# Interleukin-17 receptor A (Il17ra), Mus musculus [Q60943]

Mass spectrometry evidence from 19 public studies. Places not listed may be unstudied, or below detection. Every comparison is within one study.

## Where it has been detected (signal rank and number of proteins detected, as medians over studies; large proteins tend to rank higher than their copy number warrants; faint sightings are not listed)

- late 2-cell embryo  rank 1700 of 5200 (2 studies, 860 to 2600)
- MII oocytes  rank 1900 of 5200 (2 studies, 1700 to 2200)
- late 1-cell embryo  rank 2000 of 5200 (2 studies, 1200 to 2800)
- MIN6 cells  rank 2700 of 8300 (1 study)
- blood myeloid cells  rank 3200 of 6000 (1 study)
- ML-1 cells  rank 3700 of 7000 (1 study)
- mast cells  rank 4100 of 6600 (1 study)
- kidney glomerulus  rank 6100 of 8800 (1 study)

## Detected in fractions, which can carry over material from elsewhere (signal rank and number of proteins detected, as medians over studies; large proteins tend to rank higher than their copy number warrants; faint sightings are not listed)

- M1 myeloid leukemia cells, cell surface  rank 110 of 800 (1 study)
- brain endothelial cells, extracellular vesicles  rank 1400 of 4900 (1 study)

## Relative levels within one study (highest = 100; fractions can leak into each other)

- late 2-cell embryo 100, late 1-cell embryo 70, MII oocytes 31
- MII oocytes 100, blastocyst 55, 8-cell embryo 54, late 1-cell embryo 36, down to late 2-cell embryo 33

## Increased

- primary B cells from mouse lymph nodes | activated vs naive | quantified only in Activated control (n=3)
- CD19+ B cells sorted from lymph nodes of adult C57BL/6 mice | LPS and IL-4 (24 h) vs naive | 2.5x (n=3)
- splenic CD23+ B cells from mice, purified and stimulated in vitro | TLR9 ligand added vs none, in wild-type B cells stimulated with anti-IgM and anti-CD40 | 1.8x (n=4)
- splenic CD23+ B cells from mice, purified and stimulated in vitro | TLR9 ligand added vs none, in Rock1 knockout B cells stimulated with anti-IgM and anti-CD40 | 1.5x (n=4)
- B cells purified from lymph nodes of adult C57BL/6 mice | anti-CD40 (40 h) vs naive | quantified only in CD40 (n=3)
- mouse Hepa1-6 hepatoma cells | 6-AN/Cys@ZIF-8 (24 h) vs untreated | 1.7x (n=4)
- late 1-cell embryos of B6D2F1 mice vs metaphase II oocytes of B6D2F1 mice | late 1-cell embryos vs MII oocytes | 2.3x (n=2)
- Lin-negative leukemia stem cells sorted from spleens of leukemic mice | Slc6a6 (TauT) knockout vs wild type | 1.7x (n=5)
- cultured primary mouse mast cells | IL-4 vs untreated | 1.7x (n=4)
- cultured primary mouse mast cells | IgE and IL-4 vs untreated | 1.5x (n=4)
- cultured primary mouse mast cells | IL-4 and IL-33 vs untreated | 1.6x (n=4)

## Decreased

- cytoplasmic fraction of bone marrow cells from INR leukemic mice co-cultured with bone marrow endothelial cells | Compound 27 Elovl1 inhibitor (5 days) vs vehicle | 1.6x (n=3)
- primary CD4+ T cells from mice transduced with an empty vector | CD3/CD28 activation for 24 h vs non-stimulated, empty vector | 1.7x (n=4)
- primary CD4+ T cells from mice transduced with an empty vector | CD3/CD28 activation for 48 h vs non-stimulated, empty vector | 1.7x (n=4)
- mouse embryonic fibroblasts with wild-type eIF2α (S/S) | 200 nM halofuginone (5 h) vs untreated, in eIF2α S/S cells | 2x (n=2)
- mouse embryonic fibroblasts with non-phosphorylatable eIF2α (S51A, A/A) | 200 nM halofuginone (5 h) vs untreated, in eIF2α A/A cells | 2x (n=2)
- immortalized adult-derived mouse microglial (IMG) cells | LPS (24 h) vs untreated, in wild type cells | 1.9x (n=3)
- immortalized adult-derived mouse microglial (IMG) cells | interleukin-4 (24 h) vs untreated, in Kdm5b knockout cells | 2.1x (n=3)
- immortalized adult-derived mouse microglial (IMG) cells | LPS (24 h) vs untreated, in Kdm5b knockout cells | 2.1x (n=3)

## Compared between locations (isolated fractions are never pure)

- Mus musculus membranes | lung vs liver | quantified only in Liver untreated (n=3)
- Mus musculus T-cell blasts | exosomes vs parental cell lysate | 22x higher (n=3)